## Proteins in albumin- and IgG-depleted bronchoalveolar lavage fluid from human pulmonary tuberculosis patients [1-167 of 1677]

Bronchoalveolar lavage washes a lung lobe with saline and recovers the fluid, sampling the airway and alveolar lining at the site of disease. Here the cell-free supernatant was collected from people with active pulmonary tuberculosis before treatment and from people who had just completed the standard six-month drug regimen. The lavage fluid was put through a kit that removes albumin and IgG, the two most abundant plasma proteins, and was then digested and labelled with isobaric tags. This page pools all of these samples to show what the fluid contains overall.

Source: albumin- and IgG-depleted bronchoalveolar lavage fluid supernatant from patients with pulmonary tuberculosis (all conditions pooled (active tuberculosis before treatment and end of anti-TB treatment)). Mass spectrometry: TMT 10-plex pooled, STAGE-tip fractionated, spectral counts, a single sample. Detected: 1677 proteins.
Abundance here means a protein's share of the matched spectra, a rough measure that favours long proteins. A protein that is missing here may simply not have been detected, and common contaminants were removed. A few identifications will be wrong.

{"gene name": "ALB", "protein name": "Albumin", "amount (%)": 4}
{"gene name": "TF", "protein name": "Serotransferrin", "amount (%)": 2}
{"gene name": "SERPINA1", "protein name": "Alpha-1-antitrypsin", "amount (%)": 1.6}
{"gene name": "A2M", "protein name": "Alpha-2-macroglobulin", "amount (%)": 1.2}
{"gene name": "C3", "protein name": "Complement C3", "amount (%)": 1.1}
{"gene name": "MUC5B", "protein name": "Mucin-5B", "amount (%)": 0.9}
{"gene name": "HP", "protein name": "Haptoglobin", "amount (%)": 0.86}
{"gene name": "HBB", "protein name": "Hemoglobin subunit beta", "amount (%)": 0.79}
{"gene name": "LCP1", "protein name": "Plastin-2", "amount (%)": 0.73}
{"gene name": "PIGR", "protein name": "Polymeric immunoglobulin receptor", "amount (%)": 0.71}
{"gene name": "FCGBP", "protein name": "IgGFc-binding protein", "amount (%)": 0.71}
{"gene name": "FLNA", "protein name": "Filamin-A", "amount (%)": 0.67}
{"gene name": "ACTB", "protein name": "Actin, cytoplasmic 1", "amount (%)": 0.66}
{"gene name": "CP", "protein name": "Ceruloplasmin", "amount (%)": 0.61}
{"gene name": "IGHA1", "protein name": "Immunoglobulin heavy constant alpha 1", "amount (%)": 0.61}
{"gene name": "MUC5AC", "protein name": "Mucin-5AC", "amount (%)": 0.61}
{"gene name": "LTF", "protein name": "Lactotransferrin", "amount (%)": 0.6}
{"gene name": "HBA1", "protein name": "Hemoglobin subunit alpha", "amount (%)": 0.6}
{"gene name": "C4B", "protein name": "Complement C4-B", "amount (%)": 0.59}
{"gene name": "HPX", "protein name": "Hemopexin", "amount (%)": 0.57}
{"gene name": "AMY1A", "protein name": "Alpha-amylase 1A", "amount (%)": 0.54}
{"gene name": "HSP90AA1", "protein name": "Heat shock protein HSP 90-alpha", "amount (%)": 0.54}
{"gene name": "P0DOX2", "protein name": "Immunoglobulin alpha-2 heavy chain", "amount (%)": 0.52}
{"gene name": "MYH9", "protein name": "Myosin-9", "amount (%)": 0.46}
{"gene name": "GC", "protein name": "Vitamin D-binding protein", "amount (%)": 0.46}
{"gene name": "ORM1", "protein name": "Alpha-1-acid glycoprotein 1", "amount (%)": 0.45}
{"gene name": "MSN", "protein name": "Moesin", "amount (%)": 0.44}
{"gene name": "SERPINC1", "protein name": "Antithrombin-III", "amount (%)": 0.44}
{"gene name": "IQGAP1", "protein name": "Ras GTPase-activating-like protein IQGAP1", "amount (%)": 0.42}
{"gene name": "FGB", "protein name": "Fibrinogen beta chain", "amount (%)": 0.4}
{"gene name": "MRC1", "protein name": "Macrophage mannose receptor 1", "amount (%)": 0.4}
{"gene name": "ACTN4", "protein name": "Alpha-actinin-4", "amount (%)": 0.39}
{"gene name": "ANXA2", "protein name": "Annexin A2", "amount (%)": 0.38}
{"gene name": "SERPINA3", "protein name": "Alpha-1-antichymotrypsin", "amount (%)": 0.37}
{"gene name": "ALDH3A1", "protein name": "Aldehyde dehydrogenase, dimeric NADP-preferring", "amount (%)": 0.37}
{"gene name": "AHNAK", "protein name": "Neuroblast differentiation-associated protein AHNAK", "amount (%)": 0.35}
{"gene name": "FGG", "protein name": "Fibrinogen gamma chain", "amount (%)": 0.35}
{"gene name": "LTA4H", "protein name": "Leukotriene A-4 hydrolase", "amount (%)": 0.34}
{"gene name": "GSN", "protein name": "Gelsolin", "amount (%)": 0.33}
{"gene name": "CFB", "protein name": "Complement factor B", "amount (%)": 0.31}
{"gene name": "DMBT1", "protein name": "Scavenger receptor cysteine-rich domain-containing protein DMBT1", "amount (%)": 0.3}
{"gene name": "HSPA8", "protein name": "Heat shock cognate 71 kDa protein", "amount (%)": 0.3}
{"gene name": "FGA", "protein name": "Fibrinogen alpha chain", "amount (%)": 0.3}
{"gene name": "APOA1", "protein name": "Apolipoprotein A-I", "amount (%)": 0.29}
{"gene name": "CTSD", "protein name": "Cathepsin D", "amount (%)": 0.29}
{"gene name": "ANXA5", "protein name": "Annexin A5", "amount (%)": 0.29}
{"gene name": "IGHM", "protein name": "Immunoglobulin heavy constant mu", "amount (%)": 0.28}
{"gene name": "SERPING1", "protein name": "Plasma protease C1 inhibitor", "amount (%)": 0.28}
{"gene name": "AZGP1", "protein name": "Zinc-alpha-2-glycoprotein", "amount (%)": 0.28}
{"gene name": "LGALS3BP", "protein name": "Galectin-3-binding protein", "amount (%)": 0.27}
{"gene name": "BPIFB1", "protein name": "BPI fold-containing family B member 1", "amount (%)": 0.27}
{"gene name": "VCP", "protein name": "Transitional endoplasmic reticulum ATPase", "amount (%)": 0.27}
{"gene name": "ACTN1", "protein name": "Alpha-actinin-1", "amount (%)": 0.26}
{"gene name": "ANXA1", "protein name": "Annexin A1", "amount (%)": 0.26}
{"gene name": "PLG", "protein name": "Plasminogen", "amount (%)": 0.26}
{"gene name": "TKT", "protein name": "Transketolase", "amount (%)": 0.25}
{"gene name": "S100A8", "protein name": "Protein S100-A8", "amount (%)": 0.25}
{"gene name": "P0DOX7", "protein name": "Immunoglobulin kappa light chain", "amount (%)": 0.25}
{"gene name": "KNG1", "protein name": "Kininogen-1", "amount (%)": 0.25}
{"gene name": "ENO1", "protein name": "Alpha-enolase", "amount (%)": 0.24}
{"gene name": "ITIH4", "protein name": "Inter-alpha-trypsin inhibitor heavy chain H4", "amount (%)": 0.24}
{"gene name": "PKM", "protein name": "Pyruvate kinase PKM", "amount (%)": 0.24}
{"gene name": "VCL", "protein name": "Vinculin", "amount (%)": 0.24}
{"gene name": "MPO", "protein name": "Myeloperoxidase", "amount (%)": 0.23}
{"gene name": "P0DOX5", "protein name": "Immunoglobulin gamma-1 heavy chain", "amount (%)": 0.23}
{"gene name": "FN1", "protein name": "Fibronectin", "amount (%)": 0.23}
{"gene name": "TUBA1B", "protein name": "Tubulin alpha-1B chain", "amount (%)": 0.23}
{"gene name": "ANXA6", "protein name": "Annexin A6", "amount (%)": 0.23}
{"gene name": "SELENBP1", "protein name": "Methanethiol oxidase", "amount (%)": 0.23}
{"gene name": "TGM2", "protein name": "Protein-glutamine gamma-glutamyltransferase 2", "amount (%)": 0.23}
{"gene name": "PGK1", "protein name": "Phosphoglycerate kinase 1", "amount (%)": 0.22}
{"gene name": "P4HB", "protein name": "Protein disulfide-isomerase", "amount (%)": 0.22}
{"gene name": "YWHAE", "protein name": "14-3-3 protein epsilon", "amount (%)": 0.22}
{"gene name": "ITIH2", "protein name": "Inter-alpha-trypsin inhibitor heavy chain H2", "amount (%)": 0.22}
{"gene name": "ALDH1A1", "protein name": "Aldehyde dehydrogenase 1A1", "amount (%)": 0.21}
{"gene name": "AFM", "protein name": "Afamin", "amount (%)": 0.21}
{"gene name": "PRR4", "protein name": "Proline-rich protein 4", "amount (%)": 0.2}
{"gene name": "PSAP", "protein name": "Prosaposin", "amount (%)": 0.2}
{"gene name": "PRDX1", "protein name": "Peroxiredoxin-1", "amount (%)": 0.2}
{"gene name": "DYNC1H1", "protein name": "Cytoplasmic dynein 1 heavy chain 1", "amount (%)": 0.2}
{"gene name": "YWHAZ", "protein name": "14-3-3 protein zeta/delta", "amount (%)": 0.2}
{"gene name": "CLTC", "protein name": "Clathrin heavy chain 1", "amount (%)": 0.2}
{"gene name": "LYZ", "protein name": "Lysozyme C", "amount (%)": 0.19}
{"gene name": "TUBB", "protein name": "Tubulin beta chain", "amount (%)": 0.19}
{"gene name": "MMP9", "protein name": "Matrix metalloproteinase-9", "amount (%)": 0.19}
{"gene name": "GDI2", "protein name": "Rab GDP dissociation inhibitor beta", "amount (%)": 0.19}
{"gene name": "SERPINB1", "protein name": "Leukocyte elastase inhibitor", "amount (%)": 0.19}
{"gene name": "PGD", "protein name": "6-phosphogluconate dehydrogenase, decarboxylating", "amount (%)": 0.19}
{"gene name": "P0DOX8", "protein name": "Immunoglobulin lambda-1 light chain", "amount (%)": 0.19}
{"gene name": "VIM", "protein name": "Vimentin", "amount (%)": 0.19}
{"gene name": "MUC16", "protein name": "Mucin-16", "amount (%)": 0.19}
{"gene name": "EZR", "protein name": "Ezrin", "amount (%)": 0.19}
{"gene name": "TLN1", "protein name": "Talin-1", "amount (%)": 0.19}
{"gene name": "HSP90AB1", "protein name": "Heat shock protein HSP 90-beta", "amount (%)": 0.18}
{"gene name": "CNDP2", "protein name": "Cytosolic non-specific dipeptidase", "amount (%)": 0.18}
{"gene name": "F2", "protein name": "Prothrombin", "amount (%)": 0.18}
{"gene name": "ORM2", "protein name": "Alpha-1-acid glycoprotein 2", "amount (%)": 0.18}
{"gene name": "UBA1", "protein name": "Ubiquitin-like modifier-activating enzyme 1", "amount (%)": 0.18}
{"gene name": "ANXA4", "protein name": "Annexin A4", "amount (%)": 0.18}
{"gene name": "CAP1", "protein name": "Adenylyl cyclase-associated protein 1", "amount (%)": 0.18}
{"gene name": "HSPA4", "protein name": "Heat shock 70 kDa protein 4", "amount (%)": 0.18}
{"gene name": "A1BG", "protein name": "Alpha-1B-glycoprotein", "amount (%)": 0.18}
{"gene name": "LUM", "protein name": "Lumican", "amount (%)": 0.18}
{"gene name": "ANXA3", "protein name": "Annexin A3", "amount (%)": 0.18}
{"gene name": "FBP1", "protein name": "Fructose-1,6-bisphosphatase 1", "amount (%)": 0.17}
{"gene name": "CAPN1", "protein name": "Calpain-1 catalytic subunit", "amount (%)": 0.17}
{"gene name": "TAGLN2", "protein name": "Transgelin-2", "amount (%)": 0.17}
{"gene name": "CD163", "protein name": "Scavenger receptor cysteine-rich type 1 protein M130", "amount (%)": 0.17}
{"gene name": "CALM1", "protein name": "Calmodulin-1", "amount (%)": 0.17}
{"gene name": "HSPA1A", "protein name": "Heat shock 70 kDa protein 1A", "amount (%)": 0.17}
{"gene name": "NPEPPS", "protein name": "Puromycin-sensitive aminopeptidase", "amount (%)": 0.17}
{"gene name": "CFH", "protein name": "Complement factor H", "amount (%)": 0.17}
{"gene name": "GSTP1", "protein name": "Glutathione S-transferase P", "amount (%)": 0.16}
{"gene name": "GPI", "protein name": "Glucose-6-phosphate isomerase", "amount (%)": 0.16}
{"gene name": "WDR1", "protein name": "WD repeat-containing protein 1", "amount (%)": 0.16}
{"gene name": "HSP90B1", "protein name": "Endoplasmin", "amount (%)": 0.16}
{"gene name": "CORO1C", "protein name": "Coronin-1C", "amount (%)": 0.16}
{"gene name": "TPI1", "protein name": "Triosephosphate isomerase", "amount (%)": 0.16}
{"gene name": "CAPG", "protein name": "Macrophage-capping protein", "amount (%)": 0.15}
{"gene name": "ASAH1", "protein name": "Acid ceramidase", "amount (%)": 0.15}
{"gene name": "ATRN", "protein name": "Attractin", "amount (%)": 0.15}
{"gene name": "S100A9", "protein name": "Protein S100-A9", "amount (%)": 0.15}
{"gene name": "C7", "protein name": "Complement component C7", "amount (%)": 0.15}
{"gene name": "SFTPB", "protein name": "Pulmonary surfactant-associated protein B", "amount (%)": 0.15}
{"gene name": "CHIT1", "protein name": "Chitotriosidase-1", "amount (%)": 0.15}
{"gene name": "TPM4", "protein name": "Tropomyosin alpha-4 chain", "amount (%)": 0.15}
{"gene name": "TALDO1", "protein name": "Transaldolase", "amount (%)": 0.15}
{"gene name": "HSPH1", "protein name": "Heat shock protein 105 kDa", "amount (%)": 0.15}
{"gene name": "RNH1", "protein name": "Ribonuclease inhibitor", "amount (%)": 0.15}
{"gene name": "CLIC1", "protein name": "Chloride intracellular channel protein 1", "amount (%)": 0.15}
{"gene name": "STIP1", "protein name": "Stress-induced-phosphoprotein 1", "amount (%)": 0.15}
{"gene name": "ADH7", "protein name": "All-trans-retinol dehydrogenase [NAD(+)] ADH7", "amount (%)": 0.15}
{"gene name": "HK3", "protein name": "Hexokinase-3", "amount (%)": 0.15}
{"gene name": "G6PD", "protein name": "Glucose-6-phosphate 1-dehydrogenase", "amount (%)": 0.14}
{"gene name": "LPO", "protein name": "Lactoperoxidase", "amount (%)": 0.14}
{"gene name": "GSTA1", "protein name": "Glutathione S-transferase A1", "amount (%)": 0.14}
{"gene name": "RNPEP", "protein name": "Aminopeptidase B", "amount (%)": 0.14}
{"gene name": "ACTR3", "protein name": "Actin-related protein 3", "amount (%)": 0.14}
{"gene name": "PLEC", "protein name": "Plectin", "amount (%)": 0.14}
{"gene name": "APOA4", "protein name": "Apolipoprotein A-IV", "amount (%)": 0.14}
{"gene name": "PRDX6", "protein name": "Peroxiredoxin-6", "amount (%)": 0.14}
{"gene name": "GSTO1", "protein name": "Glutathione S-transferase omega-1", "amount (%)": 0.14}
{"gene name": "ARPC2", "protein name": "Actin-related protein 2/3 complex subunit 2", "amount (%)": 0.14}
{"gene name": "YWHAG", "protein name": "14-3-3 protein gamma", "amount (%)": 0.13}
{"gene name": "PDIA4", "protein name": "Protein disulfide-isomerase A4", "amount (%)": 0.13}
{"gene name": "APOE", "protein name": "Apolipoprotein E", "amount (%)": 0.13}
{"gene name": "APOB", "protein name": "Apolipoprotein B-100", "amount (%)": 0.13}
{"gene name": "SPTAN1", "protein name": "Spectrin alpha chain, non-erythrocytic 1", "amount (%)": 0.13}
{"gene name": "MAP4", "protein name": "Microtubule-associated protein 4", "amount (%)": 0.13}
{"gene name": "HSPA5", "protein name": "Endoplasmic reticulum chaperone BiP", "amount (%)": 0.13}
{"gene name": "PDCD6IP", "protein name": "Programmed cell death 6-interacting protein", "amount (%)": 0.13}
{"gene name": "GAPDH", "protein name": "Glyceraldehyde-3-phosphate dehydrogenase", "amount (%)": 0.13}
{"gene name": "HK1", "protein name": "Hexokinase-1", "amount (%)": 0.13}
{"gene name": "HEXB", "protein name": "Beta-hexosaminidase subunit beta", "amount (%)": 0.13}
{"gene name": "PFN1", "protein name": "Profilin-1", "amount (%)": 0.13}
{"gene name": "CFI", "protein name": "Complement factor I", "amount (%)": 0.13}
{"gene name": "GSS", "protein name": "Glutathione synthetase", "amount (%)": 0.13}
{"gene name": "MDH1", "protein name": "Malate dehydrogenase, cytoplasmic", "amount (%)": 0.13}
{"gene name": "LAP3", "protein name": "Cytosol aminopeptidase", "amount (%)": 0.13}
{"gene name": "AKR1A1", "protein name": "Aldo-keto reductase family 1 member A1", "amount (%)": 0.13}
{"gene name": "CFL1", "protein name": "Cofilin-1", "amount (%)": 0.13}
{"gene name": "LDHB", "protein name": "L-lactate dehydrogenase B chain", "amount (%)": 0.13}
{"gene name": "ARHGDIB", "protein name": "Rho GDP-dissociation inhibitor 2", "amount (%)": 0.13}
{"gene name": "WARS1", "protein name": "Tryptophan--tRNA ligase, cytoplasmic", "amount (%)": 0.13}
{"gene name": "KRT8", "protein name": "Keratin, type II cytoskeletal 8", "amount (%)": 0.12}
{"gene name": "P0DOX3", "protein name": "Immunoglobulin delta heavy chain", "amount (%)": 0.12}
{"gene name": "EML4", "protein name": "Echinoderm microtubule-associated protein-like 4", "amount (%)": 0.12}

Values are each protein's share of all spectra in the pooled sample, not absolute amounts. Plasma proteins such as transferrin, alpha-1-antitrypsin, alpha-2-macroglobulin, complement C3 and haptoglobin rank near the top, and albumin is still the leading protein, so depletion was partial and the list reflects plasma leaking into the airspace. Airway secretory proteins, including mucins MUC5B and MUC5AC, the polymeric immunoglobulin receptor, IgGFc-binding protein, BPIFB1 and DMBT1, sit alongside leukocyte proteins such as plastin-2 and the alveolar macrophage mannose receptor MRC1. Hemoglobin chains point to some blood in the lavage, and salivary amylase may come from the upper airway as the bronchoscope passes through.